Title: B2RDK6 cDNA, FLJ96656, highly similar to Homo sapiens SPFH domain family, member 1 (SPFH1), mRNA in Homo sapiens

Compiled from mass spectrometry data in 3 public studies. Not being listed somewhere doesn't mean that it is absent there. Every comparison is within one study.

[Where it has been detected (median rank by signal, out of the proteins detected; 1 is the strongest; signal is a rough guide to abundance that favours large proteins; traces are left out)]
• blood platelets | #1700 of 4100 (1 study)
• T2 cells | #2800 of 4700 (1 study)

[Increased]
• human induced pluripotent stem cells undergoing hepatogenic differentiation | day 12 of HC3X differentiation vs day 0 undifferentiated | 1.6× (n=4)